Homo sapiens CNFN, Cornifelin

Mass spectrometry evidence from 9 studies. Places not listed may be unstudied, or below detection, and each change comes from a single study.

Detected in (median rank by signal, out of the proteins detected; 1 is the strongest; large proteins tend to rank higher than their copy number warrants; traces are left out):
skin organoid epidermis — rank 130 of 7100 (1 study)
organotypic epidermis — rank 380 of 6700 (1 study)
cervix — rank 180 of 460 (1 study)
saliva (microbial community with Homo sapiens) — rank 420 of 1400 (1 study)
gastric tumor tissue — rank 780 of 1500 (1 study)
melanoma — rank 1800 of 4800 (1 study)
Huh7 cells (Homo sapiens with Poliovirus) — rank 1200 of 1800 (1 study)
head and neck squamous cell carcinoma tumor — rank 4400 of 9200 (1 study)

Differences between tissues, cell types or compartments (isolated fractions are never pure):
Homo sapiens | cultured fibroblasts vs cultured keratinocytes | quantified only in keratinocytes (n=5)